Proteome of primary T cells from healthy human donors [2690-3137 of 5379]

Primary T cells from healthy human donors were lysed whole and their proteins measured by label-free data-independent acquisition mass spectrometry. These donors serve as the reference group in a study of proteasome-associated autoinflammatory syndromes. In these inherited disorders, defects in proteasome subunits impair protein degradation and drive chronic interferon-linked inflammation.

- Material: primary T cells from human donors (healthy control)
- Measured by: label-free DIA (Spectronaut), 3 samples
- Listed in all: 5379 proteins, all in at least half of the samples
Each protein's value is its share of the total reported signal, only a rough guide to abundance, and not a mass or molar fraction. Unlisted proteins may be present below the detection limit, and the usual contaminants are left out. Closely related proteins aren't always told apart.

gene,protein,amount (ppm)
CCDC93,Coiled-coil domain-containing protein 93,17
DTX3L,E3 ubiquitin-protein ligase DTX3L,17
HCCS,Holocytochrome c-type synthase,17
CLASP2,CLIP-associating protein 2,17
ATP6V1H,V-type proton ATPase subunit H,17
PLCB2,"1-phosphatidylinositol 4,5-bisphosphate phosphodiesterase beta-2",17
NUP58,Nucleoporin p58/p45,17
ACSS1,"Acetyl-coenzyme A synthetase 2-like, mitochondrial",17
PASK,PAS domain-containing serine/threonine-protein kinase,17
PCYOX1,Prenylcysteine oxidase 1,17
GPX4,Phospholipid hydroperoxide glutathione peroxidase GPX4,17
RAB43,Ras-related protein Rab-43,17
PPME1,Protein phosphatase methylesterase 1,17
FUNDC2,FUN14 domain-containing protein 2,17
BRD3,Bromodomain-containing protein 3,17
MRPS15,Small ribosomal subunit protein uS15m,17
PTPRA,Receptor-type tyrosine-protein phosphatase alpha,17
RHEB,GTP-binding protein Rheb,17
CHID1,Chitinase domain-containing protein 1,17
ADI1,Acireductone dioxygenase,17
CCDC43,Coiled-coil domain-containing protein 43,17
RMDN3,Regulator of microtubule dynamics protein 3,17
ELP1,Elongator complex protein 1,17
DNAJC19,Mitochondrial import inner membrane translocase subunit TIM14,17
RHOF,Rho-related GTP-binding protein RhoF,17
EXOC2,Exocyst complex component 2,17
RNF20,E3 ubiquitin-protein ligase BRE1A,17
MAD1L1,Mitotic spindle assembly checkpoint protein MAD1,17
RASA3,Ras GTPase-activating protein 3,17
VPS28,Vacuolar protein sorting-associated protein 28 homolog,17
EVI2B,Protein EVI2B,17
CFDP1,Craniofacial development protein 1,17
MGAT1,"Alpha-1,3-mannosyl-glycoprotein 2-beta-N-acetylglucosaminyltransferase",17
TOX4,TOX high mobility group box family member 4,17
NSUN5,28S rRNA (cytosine-C(5))-methyltransferase,17
CERS2,Ceramide synthase 2,17
SCYL1,N-terminal kinase-like protein,17
EIF2B1,Translation initiation factor eIF2B subunit alpha,17
EED,Polycomb protein EED,17
PPP3CB,Serine/threonine-protein phosphatase 2B catalytic subunit beta isoform,17
PYCR2,Pyrroline-5-carboxylate reductase 2,17
LIPA,Lysosomal acid lipase/cholesteryl ester hydrolase,17
ATG5,Autophagy protein 5,17
TDP1,Tyrosyl-DNA phosphodiesterase 1,17
RNF31,E3 ubiquitin-protein ligase RNF31,17
RBPJ,Recombining binding protein suppressor of hairless,17
IPO4,Importin-4,17
STX5,Syntaxin-5,17
LPP,Lipoma-preferred partner,17
ZZEF1,Zinc finger ZZ-type and EF-hand domain-containing protein 1,17
GEMIN6,Gem-associated protein 6,17
SLC25A22,Mitochondrial glutamate carrier 1,17
MORC3,MORC family CW-type zinc finger protein 3,17
PRRC2A,Protein PRRC2A,17
DAP3,Small ribosomal subunit protein mS29,17
TAPBPL,Tapasin-related protein,17
MRPS5,Small ribosomal subunit protein uS5m,17
TXNRD2,"Thioredoxin reductase 2, mitochondrial",17
INPP4A,Inositol polyphosphate-4-phosphatase type I A,17
DHX16,Pre-mRNA-splicing factor ATP-dependent RNA helicase DHX16,17
ELP2,Elongator complex protein 2,17
NEMF,Ribosome quality control complex subunit NEMF,17
NT5C,"5'(3')-deoxyribonucleotidase, cytosolic type",17
CLIC3,Chloride intracellular channel protein 3,17
FAR1,Fatty acyl-CoA reductase 1,17
PPP2R5E,Serine/threonine-protein phosphatase 2A 56 kDa regulatory subunit epsilon isoform,17
NDC1,Nucleoporin NDC1,17
MRPL17,Large ribosomal subunit protein bL17m,17
KDM2A,Lysine-specific demethylase 2A,17
RAB27B,Ras-related protein Rab-27B,17
KRI1,Protein KRI1 homolog,17
CEP152,Centrosomal protein of 152 kDa,17
SDF2L1,Stromal cell-derived factor 2-like protein 1,17
VTI1B,Vesicle transport through interaction with t-SNAREs homolog 1B,17
NT5C2,Cytosolic purine 5'-nucleotidase,17
GUSB,Beta-glucuronidase,17
ATF2,Cyclic AMP-dependent transcription factor ATF-2,17
SCAMP2,Secretory carrier-associated membrane protein 2,17
NUDT19,Acyl-coenzyme A diphosphatase NUDT19,17
SPOCK2,Testican-2,17
YIF1B,Protein YIF1B,17
TST,Thiosulfate sulfurtransferase,17
CEMIP2,Cell surface hyaluronidase CEMIP2,17
MRPS10,Small ribosomal subunit protein uS10m,17
NCK1,SH2/SH3 adapter protein NCK1,17
FAM111B,Serine protease FAM111B,17
ASCC1,Activating signal cointegrator 1 complex subunit 1,17
NSMAF,Protein FAN,17
PPWD1,Peptidylprolyl isomerase domain and WD repeat-containing protein 1,17
STAMBP,STAM-binding protein,17
IVNS1ABP,Influenza virus NS1A-binding protein,16
RABEP2,Rab GTPase-binding effector protein 2,16
NDUFA11,NADH dehydrogenase [ubiquinone] 1 alpha subcomplex subunit 11,16
DCAF7,DDB1- and CUL4-associated factor 7,16
XRCC1,DNA repair protein XRCC1,16
CEND1,Cell cycle exit and neuronal differentiation protein 1,16
MGAT2,"Alpha-1,6-mannosyl-glycoprotein 2-beta-N-acetylglucosaminyltransferase",16
MRPL45,Large ribosomal subunit protein mL45,16
MADD,MAP kinase-activating death domain protein,16
DIDO1,Death-inducer obliterator 1,16
IBA57,"Iron-sulfur cluster assembly factor IBA57, mitochondrial",16
XPO4,Exportin-4,16
SCAF8,SR-related and CTD-associated factor 8,16
MB21D2,Nucleotidyltransferase MB21D2,16
CLK3,Dual specificity protein kinase CLK3,16
MEAF6,Chromatin modification-related protein MEAF6,16
ZC3H4,Zinc finger CCCH domain-containing protein 4,16
UBASH3A,Ubiquitin-associated and SH3 domain-containing protein A,16
ARFGAP3,ADP-ribosylation factor GTPase-activating protein 3,16
SDR39U1,Epimerase family protein SDR39U1,16
LIME1,Lck-interacting transmembrane adapter 1,16
PBK,Lymphokine-activated killer T-cell-originated protein kinase,16
SIRT2,NAD-dependent protein deacetylase sirtuin-2,16
GPD2,"Glycerol-3-phosphate dehydrogenase, mitochondrial",16
UBXN6,UBX domain-containing protein 6,16
MRPL48,Large ribosomal subunit protein mL48,16
GBP4,Guanylate-binding protein 4,16
SRA1,Steroid receptor RNA activator 1,16
TRAF1,TNF receptor-associated factor 1,16
TBXAS1,Thromboxane-A synthase,16
SDE2,Splicing regulator SDE2,16
PPP2R5A,Serine/threonine-protein phosphatase 2A 56 kDa regulatory subunit alpha isoform,16
NCSTN,Nicastrin,16
MRPS23,Small ribosomal subunit protein mS23,16
KDM1A,Lysine-specific histone demethylase 1A,16
SNUPN,Snurportin-1,16
RAB4B,Ras-related protein Rab-4B,16
NDUFC2,NADH dehydrogenase [ubiquinone] 1 subunit C2,16
TSTD1,Thiosulfate:glutathione sulfurtransferase,16
RASA1,Ras GTPase-activating protein 1,16
PDLIM5,PDZ and LIM domain protein 5,16
TMEM165,Putative divalent cation/proton antiporter TMEM165,16
UBE2R2,Ubiquitin-conjugating enzyme E2 R2,16
NOB1,RNA-binding protein NOB1,16
SEC62,Translocation protein SEC62,16
HSD17B12,Very-long-chain 3-oxoacyl-CoA reductase,16
PBRM1,Protein polybromo-1,16
OAT,"Ornithine aminotransferase, mitochondrial",16
CTDSPL2,CTD small phosphatase-like protein 2,16
GOLGA7,Golgin subfamily A member 7,16
VPS72,Vacuolar protein sorting-associated protein 72 homolog,16
CWC22,Pre-mRNA-splicing factor CWC22 homolog,16
ACACA,Acetyl-CoA carboxylase 1,16
TBC1D10B,TBC1 domain family member 10B,16
DNAAF5,Dynein axonemal assembly factor 5,16
KIF4A,Chromosome-associated kinesin KIF4A,16
KAT7,Histone acetyltransferase KAT7,16
NAAA,N-acylethanolamine-hydrolyzing acid amidase,16
SYTL1,Synaptotagmin-like protein 1,16
ITGA5,Integrin alpha-5,16
AASDHPPT,L-aminoadipate-semialdehyde dehydrogenase-phosphopantetheinyl transferase,16
MTOR,Serine/threonine-protein kinase mTOR,16
NMT2,Glycylpeptide N-tetradecanoyltransferase 2,16
RAB3GAP2,Rab3 GTPase-activating protein non-catalytic subunit,16
FCF1,rRNA-processing protein FCF1 homolog,16
LYPLAL1,Lysophospholipase-like protein 1,16
MYO1E,Unconventional myosin-Ie,16
PCIF1,mRNA (2'-O-methyladenosine-N(6)-)-methyltransferase,16
INTS2,Integrator complex subunit 2,16
QRICH1,Transcriptional regulator QRICH1,16
TP53BP1,TP53-binding protein 1,16
EXOC7,Exocyst complex component 7,16
CD38,ADP-ribosyl cyclase/cyclic ADP-ribose hydrolase 1,16
RAB33A,Ras-related protein Rab-33A,16
STK17B,Serine/threonine-protein kinase 17B,16
TRAT1,T-cell receptor-associated transmembrane adapter 1,16
RABGGTB,Geranylgeranyl transferase type-2 subunit beta,16
NGDN,Neuroguidin,16
THEMIS2,Protein THEMIS2,16
PWP1,Periodic tryptophan protein 1 homolog,16
MRPL43,Large ribosomal subunit protein mL43,16
UHRF1,E3 ubiquitin-protein ligase UHRF1,16
ARMC8,Armadillo repeat-containing protein 8,16
STAT2,Signal transducer and activator of transcription 2,16
NUP188,Nucleoporin NUP188,16
LPCAT3,Lysophospholipid acyltransferase 5,16
AIMP2,Aminoacyl tRNA synthase complex-interacting multifunctional protein 2,15
STAM,Signal transducing adapter molecule 1,15
POP1,Ribonucleases P/MRP protein subunit POP1,15
LMCD1,LIM and cysteine-rich domains protein 1,15
COMMD4,COMM domain-containing protein 4,15
MYO1A,Unconventional myosin-Ia,15
HSPBP1,Hsp70-binding protein 1,15
SSU72,RNA polymerase II subunit A C-terminal domain phosphatase SSU72,15
RPS6KB1,Ribosomal protein S6 kinase beta-1,15
SCO1,"Protein SCO1 homolog, mitochondrial",15
PPP4R3A,Serine/threonine-protein phosphatase 4 regulatory subunit 3A,15
WAPL,Wings apart-like protein homolog,15
RIPK3,Receptor-interacting serine/threonine-protein kinase 3,15
RRP1,Ribosomal RNA processing protein 1 homolog A,15
TLE3,Transducin-like enhancer protein 3,15
NDUFA7,NADH dehydrogenase [ubiquinone] 1 alpha subcomplex subunit 7,15
DNAH5,Dynein axonemal heavy chain 5,15
HDDC2,5'-deoxynucleotidase HDDC2,15
BPTF,Nucleosome-remodeling factor subunit BPTF,15
ZNF512,Zinc finger protein 512,15
NOC3L,Nucleolar complex protein 3 homolog,15
TKFC,Triokinase/FMN cyclase,15
RIGI,Antiviral innate immune response receptor RIG-I,15
MRPS7,Small ribosomal subunit protein uS7m,15
GTF2A1,Transcription initiation factor IIA subunit 1,15
PPP3CC,Serine/threonine-protein phosphatase 2B catalytic subunit gamma isoform,15
FGFR1OP2,FGFR1 oncogene partner 2,15
CUL5,Cullin-5,15
MRPS18A,Large ribosomal subunit protein mL66,15
TSNAX,Translin-associated protein X,15
ELP3,Elongator complex protein 3,15
TMA16,Translation machinery-associated protein 16,15
SIGIRR,Single Ig IL-1-related receptor,15
NCOR1,Nuclear receptor corepressor 1,15
SPAST,Spastin,15
MRPL15,Large ribosomal subunit protein uL15m,15
SLAIN2,SLAIN motif-containing protein 2,15
ABCF3,ATP-binding cassette sub-family F member 3,15
TUBG1,Tubulin gamma-1 chain,15
PRPF38B,Pre-mRNA-splicing factor 38B,15
NIPSNAP3A,Protein NipSnap homolog 3A,15
PPP4R3B,Serine/threonine-protein phosphatase 4 regulatory subunit 3B,15
NCAPG2,Condensin-2 complex subunit G2,15
TNFRSF18,Tumor necrosis factor receptor superfamily member 18,15
POLD2,DNA polymerase delta subunit 2,15
MAPKBP1,Mitogen-activated protein kinase-binding protein 1,15
RAP2C,Ras-related protein Rap-2c,15
NUMB,Protein numb homolog,15
ALKBH5,RNA demethylase ALKBH5,15
TOR1A,Torsin-1A,15
CDC40,Pre-mRNA-processing factor 17,15
EMB,Embigin,15
SKIC3,Superkiller complex protein 3,15
IRF2BPL,Probable E3 ubiquitin-protein ligase IRF2BPL,15
SMAD2,Mothers against decapentaplegic homolog 2,15
RBM33,RNA-binding protein 33,15
FN3KRP,Ketosamine-3-kinase,15
TMEM106B,Transmembrane protein 106B,15
CEBPZ,CCAAT/enhancer-binding protein zeta,15
PCYOX1L,Prenylcysteine oxidase 1-like,15
PHF10,PHD finger protein 10,15
RBMX2,"RNA-binding motif protein, X-linked 2",15
OTUD6B,Deubiquitinase OTUD6B,15
DHX38,Pre-mRNA-splicing factor ATP-dependent RNA helicase PRP16,15
SATB1,DNA-binding protein SATB1,15
PSME4,Proteasome activator complex subunit 4,15
DDX3Y,ATP-dependent RNA helicase DDX3Y,15
PURA,Transcriptional activator protein Pur-alpha,15
STX8,Syntaxin-8,15
NOC2L,Nucleolar complex protein 2 homolog,15
TNIP1,TNFAIP3-interacting protein 1,15
MAN1A1,"Mannosyl-oligosaccharide 1,2-alpha-mannosidase IA",15
ADNP,Activity-dependent neuroprotector homeobox protein,15
RUNX2,Runt-related transcription factor 2,15
UBFD1,Ubiquitin domain-containing protein UBFD1,15
KDM3B,Lysine-specific demethylase 3B,15
EMC3,ER membrane protein complex subunit 3,15
KAT8,Histone acetyltransferase KAT8,15
BIRC3,Baculoviral IAP repeat-containing protein 3,15
TAF8,Transcription initiation factor TFIID subunit 8,15
FANCI,Fanconi anemia group I protein,15
HMGN5,High mobility group nucleosome-binding domain-containing protein 5,15
VAC14,Protein VAC14 homolog,15
INTS4,Integrator complex subunit 4,15
SHPK,Sedoheptulokinase,15
PRIM2,DNA primase large subunit,15
UTP20,Small subunit processome component 20 homolog,15
CLP1,Polyribonucleotide 5'-hydroxyl-kinase Clp1,15
ARMC1,Armadillo repeat-containing protein 1,15
GCLC,Glutamate--cysteine ligase catalytic subunit,15
C3,Complement C3,15
CYTH4,Cytohesin-4,15
CCL5,C-C motif chemokine 5,15
MAPK13,Mitogen-activated protein kinase 13,15
KPNA4,Importin subunit alpha-3,15
SURF1,Surfeit locus protein 1,15
MTX1,Metaxin-1,15
ZMIZ2/ZMIZ1,Zinc finger MIZ domain-containing protein 2,15
ERLIN2,Erlin-2,15
MRPS30,Large ribosomal subunit protein mL65,15
MRPS31,Small ribosomal subunit protein mS31,15
DMAP1,DNA methyltransferase 1-associated protein 1,15
GPSM3,G-protein-signaling modulator 3,15
COMT,Catechol O-methyltransferase,15
SUGP1,SURP and G-patch domain-containing protein 1,15
TEX10,Testis-expressed protein 10,15
CLPX,"ATP-dependent clpX-like chaperone, mitochondrial",15
RRAGB,Ras-related GTP-binding protein B,14
DENND4C,DENN domain-containing protein 4C,14
PARP10,Protein mono-ADP-ribosyltransferase PARP10,14
ARSA,Arylsulfatase A,14
VPS16,Vacuolar protein sorting-associated protein 16 homolog,14
ACOT8,Acyl-coenzyme A thioesterase 8,14
HIBCH,"3-hydroxyisobutyryl-CoA hydrolase, mitochondrial",14
JAK3,Tyrosine-protein kinase JAK3,14
RIF1,Telomere-associated protein RIF1,14
DNAJC13,DnaJ homolog subfamily C member 13,14
NEU1,Sialidase-1,14
MAP2K6,Dual specificity mitogen-activated protein kinase kinase 6,14
TRMT1L,tRNA (guanine(27)-N(2))-dimethyltransferase,14
TFCP2,Alpha-globin transcription factor CP2,14
ACTR10,Actin-related protein 10,14
TBL3,Transducin beta-like protein 3,14
ATP6V0A2,V-type proton ATPase 116 kDa subunit a 2,14
MOB2,MOB kinase activator 2,14
SLC27A4,Long-chain fatty acid transport protein 4,14
KIN,DNA/RNA-binding protein KIN17,14
IFIT5,Interferon-induced protein with tetratricopeptide repeats 5,14
POGZ,Pogo transposable element with ZNF domain,14
MRPL34,Large ribosomal subunit protein bL34m,14
PITHD1,PITH domain-containing protein 1,14
PRMT3,Protein arginine N-methyltransferase 3,14
DERPC,Decreased expression in renal and prostate cancer protein,14
RNF170,E3 ubiquitin-protein ligase RNF170,14
PLCL2,Inactive phospholipase C-like protein 2,14
SNX15,Sorting nexin-15,14
PRCP,Lysosomal Pro-X carboxypeptidase,14
GALC,Galactocerebrosidase,14
MRPL27,Large ribosomal subunit protein bL27m,14
GOLPH3,Golgi phosphoprotein 3,14
CTCF,Transcriptional repressor CTCF,14
RBM7,RNA-binding protein 7,14
CHUK,Inhibitor of nuclear factor kappa-B kinase subunit alpha,14
RARS2,"Probable arginine--tRNA ligase, mitochondrial",14
ARIH1,E3 ubiquitin-protein ligase ARIH1,14
TERF2,Telomeric repeat-binding factor 2,14
TANK,TRAF family member-associated NF-kappa-B activator,14
FAM3C,Protein FAM3C,14
LAS1L,Ribosomal biogenesis protein LAS1L,14
MTM1,Myotubularin,14
UCK2,Uridine-cytidine kinase 2,14
TPX2,Targeting protein for Xklp2,14
COMMD10,COMM domain-containing protein 10,14
PHRF1,PHD and RING finger domain-containing protein 1,14
STUB1,E3 ubiquitin-protein ligase CHIP,14
PGGT1B,Geranylgeranyl transferase type-1 subunit beta,14
LGALS9,Galectin-9,14
FECH,"Ferrochelatase, mitochondrial",14
MRPS16,Small ribosomal subunit protein bS16m,14
RPF2,Ribosome production factor 2 homolog,14
INCENP,Inner centromere protein,14
YEATS4,YEATS domain-containing protein 4,14
XRCC4,DNA repair protein XRCC4,14
NDUFB7,NADH dehydrogenase [ubiquinone] 1 beta subcomplex subunit 7,14
BICD2,Protein bicaudal D homolog 2,14
MAP3K7,Mitogen-activated protein kinase kinase kinase 7,14
LBH,Protein LBH,14
MRPL4,Large ribosomal subunit protein uL4m,14
AKT1,RAC-alpha serine/threonine-protein kinase,14
MMUT,"Methylmalonyl-CoA mutase, mitochondrial",14
DYNLL2,"Dynein light chain 2, cytoplasmic",14
RAB15,Ras-related protein Rab-15,14
RAMAC,RNA guanine-N7 methyltransferase activating subunit,14
GRK6,G protein-coupled receptor kinase 6,14
MRPL40,Large ribosomal subunit protein mL40,14
TMEM33,Transmembrane protein 33,14
MAGED2,Melanoma-associated antigen D2,14
SNX27,Sorting nexin-27,14
PPP1R10,Serine/threonine-protein phosphatase 1 regulatory subunit 10,14
RAB22A,Ras-related protein Rab-22A,14
ERBIN,Erbin,14
N4BP1,NEDD4-binding protein 1,14
PPIP5K2,Inositol hexakisphosphate and diphosphoinositol-pentakisphosphate kinase 2,14
HMBS,Porphobilinogen deaminase,14
CASP4,Caspase-4,14
MCU,"Calcium uniporter protein, mitochondrial",14
DERA,Deoxyribose-phosphate aldolase,14
MCCC1,"Methylcrotonoyl-CoA carboxylase subunit alpha, mitochondrial",14
CARS2,"Probable cysteine--tRNA ligase, mitochondrial",14
AATF,Protein AATF,14
SMARCD1,SWI/SNF-related matrix-associated actin-dependent regulator of chromatin subfamily D member 1,14
AKT2,RAC-beta serine/threonine-protein kinase,14
S1PR4,Sphingosine 1-phosphate receptor 4,14
PLEKHF1,Pleckstrin homology domain-containing family F member 1,14
MPHOSPH10,U3 small nucleolar ribonucleoprotein protein MPP10,14
RP2,Protein XRP2,14
TGFB1,Transforming growth factor beta-1 proprotein,14
RAB9A,Ras-related protein Rab-9A,14
TMED3,Transmembrane emp24 domain-containing protein 3,14
LIG3,DNA ligase 3,14
LNPK,Endoplasmic reticulum junction formation protein lunapark,14
PIGK,GPI-anchor transamidase,14
BMS1,Ribosome biogenesis protein BMS1 homolog,14
POLB,DNA polymerase beta,14
PIH1D1,PIH1 domain-containing protein 1,13
UBE3A,Ubiquitin-protein ligase E3A,13
TOE1,Target of EGR1 protein 1,13
C8orf33,UPF0488 protein C8orf33,13
MPI,Mannose-6-phosphate isomerase,13
DCTN6,Dynactin subunit 6,13
SCYL2,SCY1-like protein 2,13
ALDH3A2,Aldehyde dehydrogenase family 3 member A2,13
MIX23,Protein MIX23,13
PPAN,Suppressor of SWI4 1 homolog,13
EXOSC5,Exosome complex component RRP46,13
HIKESHI,Protein Hikeshi,13
RPRD2,Regulation of nuclear pre-mRNA domain-containing protein 2,13
AP3M2,AP-3 complex subunit mu-2,13
TBL2,Transducin beta-like protein 2,13
PATL1,Protein PAT1 homolog 1,13
ANAPC2,Anaphase-promoting complex subunit 2,13
KIFC1,Kinesin-like protein KIFC1,13
CLIC4,Chloride intracellular channel protein 4,13
BCKDHA,"2-oxoisovalerate dehydrogenase subunit alpha, mitochondrial",13
CDK5,Cyclin-dependent kinase 5,13
CCDC9,Coiled-coil domain-containing protein 9,13
VPS25,Vacuolar protein-sorting-associated protein 25,13
NELFCD,Negative elongation factor C/D,13
RABIF,Guanine nucleotide exchange factor MSS4,13
GPAA1,GPI-anchor transamidase component GPAA1,13
SPTLC2,Serine palmitoyltransferase 2,13
CRBN,Protein cereblon,13
UPF2,Regulator of nonsense transcripts 2,13
RSBN1L,Lysine-specific demethylase RSBN1L,13
RNF126,E3 ubiquitin-protein ligase RNF126,13
ASCC2,Activating signal cointegrator 1 complex subunit 2,13
PPIE,Peptidyl-prolyl cis-trans isomerase E,13
SMC5,Structural maintenance of chromosomes protein 5,13
PF4,Platelet factor 4,13
CIAO3,Cytosolic iron-sulfur assembly component 3,13
BORCS6,BLOC-1-related complex subunit 6,13
GATD1,Glutamine amidotransferase-like class 1 domain-containing protein 1,13
CBLL1,E3 ubiquitin-protein ligase Hakai,13
SKIC2,Superkiller complex protein 2,13
ALG2,"Alpha-1,3/1,6-mannosyltransferase ALG2",13
PDP1,"[Pyruvate dehydrogenase [acetyl-transferring]]-phosphatase 1, mitochondrial",13
IL3RA,Interleukin-3 receptor subunit alpha,13
ELOA,Elongin-A,13
SORD,Sorbitol dehydrogenase,13
FDFT1,Squalene synthase,13
STRN3,Striatin-3,13
POLD3,DNA polymerase delta subunit 3,13
ASF1B,Histone chaperone ASF1B,13
LSM14B,Protein LSM14 homolog B,13
ACAD8,"Isobutyryl-CoA dehydrogenase, mitochondrial",13
NFKBIB,NF-kappa-B inhibitor beta,13
VPS45,Vacuolar protein sorting-associated protein 45,13
RGS10,Regulator of G-protein signaling 10,13
HMCES,Abasic site processing protein HMCES,13
SMAP1,Stromal membrane-associated protein 1,13
WDR36,WD repeat-containing protein 36,13
UBAP2,Ubiquitin-associated protein 2,13
RUNX1,Runt-related transcription factor 1,13
PLCD1,"1-phosphatidylinositol 4,5-bisphosphate phosphodiesterase delta-1",13
BCL2L13,Bcl-2-like protein 13,13
LCMT1,Leucine carboxyl methyltransferase 1,13
PTRH2,"Peptidyl-tRNA hydrolase 2, mitochondrial",13
STX3,Syntaxin-3,13
KIF15,Kinesin-like protein KIF15,13
PCBD1,Pterin-4-alpha-carbinolamine dehydratase,13
MRPL39,Large ribosomal subunit protein mL39,13
CASS4,Cas scaffolding protein family member 4,13